## N1-Methyl-4-pyridone-3-carboxamide

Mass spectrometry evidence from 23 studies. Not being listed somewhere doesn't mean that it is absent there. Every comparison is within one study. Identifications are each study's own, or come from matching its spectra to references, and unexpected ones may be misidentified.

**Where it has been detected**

* blood plasma (Homo sapiens) — 6 studies
* blood serum (Mus musculus) — 4 studies
* blood plasma (Mus musculus) — 2 studies
* feces (Mus musculus) — 2 studies
* colon contents (Mus musculus) — 2 studies
* cecal contents (Mus musculus) — 2 studies
* blood serum (Homo sapiens) — 1 study
* blood serum (Homo sapiens with Plasmodium falciparum) — 1 study
* feces (Homo sapiens) — 1 study
* urine (Homo sapiens) — 1 study
* liver (Macaca fascicularis) — 1 study
* hepatic portal vein serum (Macaca fascicularis) — 1 study
* cecum (Mus musculus with Escherichia coli) — 1 study
* cecum (Mus musculus) — 1 study
* colon mucosa (Mus musculus) — 1 study
* heart (Mus musculus) — 1 study
* liver (Mus musculus) — 1 study
* stomach contents (Mus musculus) — 1 study
* proximal small intestine contents (Mus musculus) — 1 study
* mid small intestine contents (Mus musculus) — 1 study
* distal small intestine contents (Mus musculus) — 1 study
* gastrocnemius muscle (Mus musculus) — 1 study
* fruit (Prunus armeniaca) — 1 study
* liver (Rattus norvegicus) — 1 study
* hippocampus (Rattus norvegicus) — 1 study
* blood plasma (Rattus norvegicus) — 1 study
* small intestine lumen (microbial community with Homo sapiens) — 1 study
* stool (microbial community with Homo sapiens) — 1 study

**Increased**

* amoxicillin vs vehicle, in luminal contents of the cecum of C57BL/6 mice: 5.7x (n=6)
* amoxicillin vs vehicle, in luminal contents of the distal small intestine of C57BL/6 mice: 2.6x (n=6)
* high-cellulose purified diet vs low-fiber purified diet, both with anti-PD-1, in feces of female C57BL/6J mice bearing subcutaneous tumors: 3.5x (n=6)
* high-cellulose purified diet with 1.9% inulin vs low-fiber purified diet, both with anti-PD-1, in feces of female C57BL/6J mice bearing subcutaneous tumors: 2.1x (n=6)
* high-cellulose purified diet with 8% inulin vs low-fiber purified diet, both with anti-PD-1, in feces of female C57BL/6J mice bearing subcutaneous tumors: 3.4x (n=6)
* KPC tumor-bearing vs saline control, young mice, in gastrocnemius muscle of young (8-week-old) male mice: 2.4x (n=5)

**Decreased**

* Plasmodium falciparum malaria vs before infection, in serum of children: 2x (n=99)